Oxidized PE and PC in human MDA-MB-231 breast cancer cells after 2 h of 10 µM RSL3

MDA-MB-231 cells were exposed to 10 µM RSL3 or DMSO vehicle for 2 h, and oxidized arachidonoyl- and adrenoyl-containing phospholipids were quantified by targeted LC-MS/MS. RSL3 blocks the phospholipid hydroperoxide-reducing enzyme GPX4 and is a standard inducer of ferroptosis.

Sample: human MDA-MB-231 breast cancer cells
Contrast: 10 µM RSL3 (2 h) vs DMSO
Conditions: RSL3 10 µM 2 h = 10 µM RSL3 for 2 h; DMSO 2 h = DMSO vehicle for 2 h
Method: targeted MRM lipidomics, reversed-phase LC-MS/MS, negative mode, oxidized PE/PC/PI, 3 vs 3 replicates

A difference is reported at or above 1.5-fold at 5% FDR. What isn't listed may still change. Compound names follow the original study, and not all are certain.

Of 26 compounds compared, 14 were higher and none lower in “RSL3 10 µM 2 h” than in “DMSO 2 h”.

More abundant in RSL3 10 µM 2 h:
metabolite,factor
PE 16:0/20:4;O3,16x
PE 16:0/22:4;O3 (tentative),9.4x
PE 18:0/20:4;O3,7x
PE 18:0/22:4;O3 (tentative),7x
PE 18:0/22:4;O2 (tentative),5x
PE 18:1/20:4;O3,4.9x
PE 16:0/20:4;O,2.8x
PE 18:0/20:4;O2,2.1x
PE 18:0/20:4;O,2x
PE 18:1/20:4;O2,2x
PC 18:0/20:4;O,1.8x
PE 18:1/20:4;O,1.7x
PC 18:1/20:4;O,1.6x
PE 16:0/22:4;O,1.6x

Oxidized PE species make up almost all of the increases, led by triply oxygenated PE 16:0/20:4;O3 and adrenoyl PE species. Two oxidized PC species also rise, each by less than 2-fold.